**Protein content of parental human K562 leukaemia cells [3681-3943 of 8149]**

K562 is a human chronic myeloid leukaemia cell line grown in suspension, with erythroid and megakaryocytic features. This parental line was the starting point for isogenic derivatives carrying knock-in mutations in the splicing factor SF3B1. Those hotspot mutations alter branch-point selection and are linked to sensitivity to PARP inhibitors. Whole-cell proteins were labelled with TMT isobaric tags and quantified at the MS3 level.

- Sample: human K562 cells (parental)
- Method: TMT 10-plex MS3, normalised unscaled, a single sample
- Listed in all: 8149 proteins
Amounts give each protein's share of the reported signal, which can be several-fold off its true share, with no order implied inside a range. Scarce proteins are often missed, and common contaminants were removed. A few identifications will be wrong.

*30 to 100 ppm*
Acetoacetyl-CoA synthetase (AACS); BRCA1-A complex subunit Abraxas 1 (ABRAXAS1); Short/branched chain specific acyl-CoA dehydrogenase, mitochondrial (ACADSB); ADP-ribosylhydrolase like 2 (ADPRHL2); Methylmalonate-semialdehyde/malonate-semialdehyde dehydrogenase [acylating], mitochondrial (ALDH6A1); Anaphase-promoting complex subunit 2 (ANAPC2); Anaphase-promoting complex subunit 4 (ANAPC4); AP-5 complex subunit zeta-1 (AP5Z1); Amyloid beta A4 precursor protein-binding family B member 1-interacting protein (APBB1IP); Amyloid beta precursor like protein 2 (APLP2); MICOS complex subunit MIC27 (APOOL); Rho GTPase-activating protein 45 (ARHGAP45); Rho guanine nucleotide exchange factor 18 (ARHGEF18); AT-rich interactive domain-containing protein 4A (ARID4A); ADP-ribosylation factor-like protein 3 (ARL3); Armadillo repeat-containing protein 1 (ARMC1); Actin-related protein 2/3 complex subunit 1A (ARPC1A); Actin-related protein 2/3 complex subunit 5-like protein (ARPC5L); Argininosuccinate synthase (ASS1); Arginyl-tRNA--protein transferase 1 (ATE1); Cyclic AMP-dependent transcription factor ATF-2 (ATF2); Cysteine protease ATG4C (ATG4C).
Autophagy protein 5 (ATG5); Copper transport protein ATOX1 (ATOX1); ATP synthase F(0) complex subunit g, mitochondrial (ATP5MG); Ataxin-3 (ATXN3); BRCA1-associated RING domain protein 1 (BARD1); B-cell lymphoma/leukemia 10 (BCL10); BolA-like protein 3 (BOLA3); Protein BRICK1 (BRK1); chromosome 1 open reading frame 35 (C1orf35); UPF0462 protein C4orf33 (C4orf33); Soluble calcium-activated nucleotidase 1 (CANT1); Coiled-coil domain-containing protein 43 (CCDC43); coiled-coil domain containing 94 (CCDC94); Translation initiation factor eIF2 assembly protein (CDC123); Cell division cycle protein 20 homolog (CDC20); M-phase inducer phosphatase 3 (CDC25C); Cell division cycle 7-related protein kinase (CDC7); Mitochondrial tRNA methylthiotransferase CDK5RAP1 (CDK5RAP1); Centrin-3 (CETN3); Craniofacial development protein 1 (CFDP1); H(+)/Cl(-) exchange transporter 7 (CLCN7); CAP-Gly domain-containing linker protein 2 (CLIP2).
Metal transporter CNNM3 (CNNM3); Protein canopy homolog 3 (CNPY3); Consortin (CNST); COP9 signalosome complex subunit 7a (COPS7A); Carbamoyl-phosphate synthase [ammonia], mitochondrial (CPS1); Casein kinase I isoform epsilon (CSNK1E); RNA polymerase II subunit A C-terminal domain phosphatase (CTDP1); Cytoplasmic tRNA 2-thiolation protein 2 (CTU2); chromosome X open reading frame 56 (CXorf56); Cytochrome P450 20A1 (CYP20A1); Disheveled-associated activator of morphogenesis 1 (DAAM1); Death-associated protein 1 (DAP); DDB1- and CUL4-associated factor 6 (DCAF6); Deoxycytidylate deaminase (DCTD); Dynactin subunit 4 (DCTN4); Probable ATP-dependent RNA helicase DDX28 (DDX28); 2-oxoadipate dehydrogenase complex component E1 (DHTKD1); Histone-lysine N-methyltransferase, H3 lysine-79 specific (DOT1L); Ribonuclease 3 (DROSHA); Desmoplakin (DSP); tRNA-dihydrouridine(16/17) synthase [NAD(P)(+)]-like (DUS1L); Dual specificity protein phosphatase 3 (DUSP3).
Protein ECT2 (ECT2); Selenocysteine-specific elongation factor (EEFSEC); Eukaryotic translation initiation factor 4E type 2 (EIF4E2); EARP and GARP complex-interacting protein 1 (EIPR1); Very long chain fatty acid elongase 1 (ELOVL1); Endonuclease G, mitochondrial (ENDOG); Histone acetyltransferase p300 (EP300); Epithelial cell adhesion molecule (EPCAM); EPM2A-interacting protein 1 (EPM2AIP1); Endoplasmic reticulum-Golgi intermediate compartment protein 3 (ERGIC3); Ena/VASP-like protein (EVL); Protein FAM118B (FAM118B); F-box only protein 30 (FBXO30); Peptidyl-prolyl cis-trans isomerase FKBP1A (FKBP1A); FLYWCH family member 2 (FLYWCH2); Ketosamine-3-kinase (FN3KRP); Forkhead box protein K2 (FOXK2); Protein FRA10AC1 (FRA10AC1); Large ribosomal subunit protein mL64 (GADD45GIP1); G antigen 12F (GAGE12F); Gigaxonin (GAN); 2-amino-3-ketobutyrate coenzyme A ligase, mitochondrial (GCAT).
septin 6 (GENCDS_ENST00000343984.5); ADP-ribosylation factor-binding protein GGA2 (GGA2); DNA replication complex GINS protein PSF1 (GINS1); DNA replication complex GINS protein PSF2 (GINS2); Glucocorticoid modulatory element-binding protein 1 (GMEB1); Geminin (GMNN); Golgin subfamily A member 7 (GOLGA7); Glycerophosphocholine phosphodiesterase GPCPD1 (GPCPD1); Translation factor GUF1, mitochondrial (GUF1); 2-hydroxyacyl-CoA lyase 1 (HACL1); Hydroxyacylglutathione hydrolase, mitochondrial (HAGH); Histone deacetylase 3 (HDAC3); Hepatoma-derived growth factor-related protein 3 (HDGFL3); Haloacid dehalogenase-like hydrolase domain-containing protein 2 (HDHD2); Holliday junction recognition protein (HJURP); Homer protein homolog 1 (HOMER1); Immunoglobulin-binding protein 1 (IGBP1); U3 small nucleolar ribonucleoprotein protein IMP3 (IMP3); U3 small nucleolar ribonucleoprotein protein IMP4 (IMP4); Integrator complex subunit 10 (INTS10); Integrator complex subunit 14 (INTS14); Interferon-stimulated 20 kDa exonuclease-like 2 (ISG20L2).
Intersectin-1 (ITSN1); Lysine-specific demethylase 2B (KDM2B); Lysine-specific demethylase 4A (KDM4A); Lysine-specific demethylase 5B (KDM5B); Kelch domain-containing protein 4 (KLHDC4); Protein KTI12 homolog (KTI12); DNA ligase 4 (LIG4); Leucine-rich repeat and calponin homology domain-containing protein 4 (LRCH4); U6 snRNA-associated Sm-like protein LSm5 (LSM5); U6 snRNA-associated Sm-like protein LSm8 (LSM8); Lysophospholipase-like protein 1 (LYPLAL1); ADP-ribose glycohydrolase MACROD1 (MACROD1); Mannosyl-oligosaccharide 1,2-alpha-mannosidase IA (MAN1A1); Lysosomal alpha-mannosidase (MAN2B1); Dual specificity mitogen-activated protein kinase kinase 7 (MAP2K7); MAP7 domain-containing protein 3 (MAP7D3); Mitogen-activated protein kinase 3 (MAPK3); Mitogen-activated protein kinase 9 (MAPK9); Mitochondrial antiviral-signaling protein (MAVS); Methyl-CpG-binding domain protein 2 (MBD2); Acyl-coenzyme A thioesterase MBLAC2 (MBLAC2); Mediator of RNA polymerase II transcription subunit 4 (MED4).
Menin (MEN1); Lactadherin (MFGE8); E3 ubiquitin-protein ligase MIB1 (MIB1); Calcium uptake protein 2, mitochondrial (MICU2); Migration and invasion enhancer 1 (MIEN1); Ubiquitin carboxyl-terminal hydrolase MINDY-3 (MINDY3); MOB-like protein phocein (MOB4); molybdenum cofactor synthesis 2 (MOCS2); Mitochondrial pyruvate carrier 2 (MPC2); rRNA methyltransferase 3, mitochondrial (MRM3); Large ribosomal subunit protein uL13m (MRPL13); Large ribosomal subunit protein uL2m (MRPL2); Large ribosomal subunit protein mL43 (MRPL43); Unconventional myosin-XIX (MYO19); Unconventional myosin-Vc (MYO5C); Deubiquitinase MYSM1 (MYSM1); N-alpha-acetyltransferase 40 (NAA40); Cytoplasmic protein NCK2 (NCK2); Nuclear receptor coactivator 2 (NCOA2); NADH dehydrogenase [ubiquinone] 1 beta subcomplex subunit 5, mitochondrial (NDUFB5); NADH dehydrogenase [ubiquinone] iron-sulfur protein 7, mitochondrial (NDUFS7); Neuralized-like protein 4 (NEURL4).
Merlin (NF2); NFU1 iron-sulfur cluster scaffold homolog, mitochondrial (NFU1); 60S ribosome subunit biogenesis protein NIP7 homolog (NIP7); Non-structural maintenance of chromosomes element 4 homolog A (NSMCE4A); Cancer-related nucleoside-triphosphatase (NTPCR); Nuclear RNA export factor 2 (NXF2); OTU domain-containing protein 5 (OTUD5); Phosphofurin acidic cluster sorting protein 1 (PACS1); Paladin (PALD1); Programmed cell death protein 2-like (PDCD2L); Peflin (PEF1); Xaa-Pro dipeptidase (PEPD); Glucose 1,6-bisphosphate synthase (PGM2L1); Phosphorylated adapter RNA export protein (PHAX); Membrane-associated tyrosine- and threonine-specific cdc2-inhibitory kinase (PKMYT1); Serine/threonine-protein kinase N3 (PKN3); Inactive phospholipase C-like protein 1 (PLCL1); Phospholipid scramblase 1 (PLSCR1); DNA polymerase epsilon subunit 3 (POLE3); DNA-directed RNA polymerase II subunit RPB11-a (POLR2J); Proteasome maturation protein (POMP); POU domain, class 2, transcription factor 1 (POU2F1).
Peptidyl-prolyl cis-trans isomerase-like 3 (PPIL3); Protoporphyrinogen oxidase (PPOX); Serine/threonine-protein phosphatase 2A 56 kDa regulatory subunit epsilon isoform (PPP2R5E); Protein arginine N-methyltransferase 9 (PRMT9); Queuine tRNA-ribosyltransferase catalytic subunit 1 (QTRT1); Queuine tRNA-ribosyltransferase accessory subunit 2 (QTRT2); R3H domain-containing protein 1 (R3HDM1); Ras-related protein Rab-12 (RAB12); Ras-related protein Rab-7L1 (RAB29); Ras-related protein Rab-32 (RAB32); Guanine nucleotide exchange factor for Rab-3A (RAB3IL1); Ras-related protein Rab-5B (RAB5B); Rap guanine nucleotide exchange factor 2 (RAPGEF2); Ras association domain-containing protein 5 (RASSF5); RNA-binding protein 45 (RBM45); RNA-binding motif protein, X-linked 2 (RBMX2); Proto-oncogene c-Rel (REL); Protein RER1 (RER1); MHC class II regulatory factor RFX1 (RFX1); E3 ubiquitin-protein ligase RNF14 (RNF14); ring finger protein 219 (RNF219); Small ribosomal subunit protein uS8 (RPS15A).
Small ribosomal subunit protein eS26 (RPS26); Small ribosomal subunit protein uS14 (RPS29); Lysine-specific demethylase 9 (RSBN1); Probable ribosome biogenesis protein RLP24 (RSL24D1); Sterile alpha motif domain-containing protein 9 (SAMD9); SAP30-binding protein (SAP30BP); Stromal cell-derived factor 2-like protein 1 (SDF2L1); Protein transport protein Sec61 subunit beta (SEC61B); Protein adenylyltransferase SelO, mitochondrial (SELENOO); Sentrin-specific protease 3 (SENP3); Shugoshin 2 (SGO2); Nucleotide exchange factor SIL1 (SIL1); NAD-dependent protein deacetylase sirtuin-2 (SIRT2); SLAIN motif-containing protein 2 (SLAIN2); Acetyl-coenzyme A transporter 1 (SLC33A1); Schlafen family member 11 (SLFN11); SWI/SNF-related matrix-associated actin-dependent regulator of chromatin subfamily A-like protein 1 (SMARCAL1); Small nuclear ribonucleoprotein E (SNRPE); Beta-2-syntrophin (SNTB2); Cytospin-B (SPECC1); Protein SPT2 homolog (SPTY2D1); Serine/threonine-protein kinase 11-interacting protein (STK11IP).
Serine/threonine-protein kinase 3 (STK3); Transcriptional adapter 3 (TADA3); Transcription initiation factor TFIID subunit 4 (TAF4); Transcription initiation factor TFIID subunit 5 (TAF5); TAF6-like RNA polymerase II p300/CBP-associated factor-associated factor 65 kDa subunit 6L (TAF6L); TATA-box-binding protein (TBP); Translation machinery-associated protein 16 (TMA16); Voltage-gated monoatomic cation channel TMEM109 (TMEM109); Thymosin beta-10 (TMSB10); Thymosin beta-4 (TMSB4X); Mitochondrial import receptor subunit TOM20 homolog (TOMM20); Torsin-1A (TOR1A); EKC/KEOPS complex subunit TP53RK (TP53RK); TNF receptor-associated factor 4 (TRAF4); Trafficking protein particle complex subunit 13 (TRAPPC13); Mitochondrial tRNA-specific 2-thiouridylase 1 (TRMU); Transient receptor potential cation channel subfamily M member 7 (TRPM7); tRNA-splicing endonuclease subunit Sen34 (TSEN34); Thiosulfate sulfurtransferase (TST); Tetratricopeptide repeat protein 7B (TTC7B); Speckle targeted PIP5K1A-regulated poly(A) polymerase (TUT1); Twinfilin-1 (TWF1).
Ubiquitin-conjugating enzyme E2 D2 (UBE2D2); Ubiquitin-conjugating enzyme E2 J1 (UBE2J1); Ubiquitin-like protein 7 (UBL7); UBX domain-containing protein 6 (UBXN6); Valine--tRNA ligase, mitochondrial (VARS2); Spermatogenesis-defective protein 39 homolog (VIPAS39); Serine/threonine-protein kinase VRK3 (VRK3); WW domain-containing adapter protein with coiled-coil (WAC); Actin nucleation-promoting factor WAS (WAS); WASH complex subunit 1 (WASHC1); GATOR2 complex protein WDR24 (WDR24); GATOR2 complex protein WDR59 (WDR59); WD repeat-containing protein 89 (WDR89); Telomerase Cajal body protein 1 (WRAP53); YEATS domain-containing protein 4 (YEATS4); Palmitoyltransferase ZDHHC5 (ZDHHC5); Zinc finger protein 106 (ZNF106); Zinc finger protein 24 (ZNF24); Zinc finger protein 346 (ZNF346); Zinc finger protein 618 (ZNF618); Zinc finger protein 644 (ZNF644).